Title: Chlamydomonas reinhardtii CHLRE_12g514050v5 (glutamate synthase (ferredoxin))

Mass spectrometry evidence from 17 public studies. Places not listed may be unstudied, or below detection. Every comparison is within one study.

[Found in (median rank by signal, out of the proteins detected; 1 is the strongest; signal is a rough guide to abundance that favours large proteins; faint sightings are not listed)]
- cultured cells	rank 160 of 2400 (14 studies, middle half 70 to 390)

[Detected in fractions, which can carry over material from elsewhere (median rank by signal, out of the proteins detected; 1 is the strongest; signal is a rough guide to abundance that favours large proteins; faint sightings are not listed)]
- cultured cells, membranes	rank 190 of 1800 (1 study)
- cultured cells, thylakoids	rank 550 of 2200 (1 study)

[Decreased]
- very low CO2 (24 h) vs high CO2, in CP12 deletion mutant [Chlamydomonas reinhardtii CC-4349 cells grown photoautotrophically]: 1.7x (n=6)

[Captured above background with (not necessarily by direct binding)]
- uL5c-HA pull-down vs untagged control, both after 180 min at 40 °C [anti-HA pull-downs of plastid ribosomes (uL5c-HA) from Chlamydomonas reinhardtii CC-1690 cells vs anti-HA pull-downs from Chlamydomonas reinhardtii CC-1690 cells without HA-tagged protein]: 18x (n=3)